aakb-1 (AMP-Activated Kinase Beta subunit), Caenorhabditis elegans

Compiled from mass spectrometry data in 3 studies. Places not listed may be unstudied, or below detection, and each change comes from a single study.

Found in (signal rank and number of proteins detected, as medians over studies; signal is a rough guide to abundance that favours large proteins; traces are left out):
* whole organism — no. 3400 of 5300 (1 study)
* young adult — no. 3300 of 4900 (1 study)

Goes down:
* day 6 vs day 0, wild type — insoluble protein aggregates from Caenorhabditis elegans — 1.7x (n=3)